== Dmel\CG17919 – GH14494p in Drosophila melanogaster ==

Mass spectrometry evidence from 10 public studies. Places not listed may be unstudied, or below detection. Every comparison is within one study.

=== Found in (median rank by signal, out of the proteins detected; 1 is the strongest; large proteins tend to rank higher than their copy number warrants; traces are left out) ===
* head [rank 900 of 5300 (3 studies, 780 to 1100)]
* whole body [rank 860 of 4300 (2 studies, 680 to 1000)]
* testis [rank 1100 of 5700 (1 study)]
* prepupa [rank 1400 of 6900 (1 study)]
* larva [rank 1200 of 5100 (2 studies, 930 to 1500)]
* female reproductive tract [rank 710 of 1700 (1 study)]
* male accessory gland [rank 960 of 1600 (1 study)]

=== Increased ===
* P. entomophila infection (16 h) vs uninfected [dissected guts of adult female Drosophila melanogaster]: 1.7-fold (n=5)
* salm knockdown vs wild type [indirect flight muscles of adult Drosophila melanogaster]: 2.3-fold (n=2)

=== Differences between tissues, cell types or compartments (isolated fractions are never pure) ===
* jump muscle vs flight muscle [Drosophila melanogaster]: 2.5-fold higher (n=2)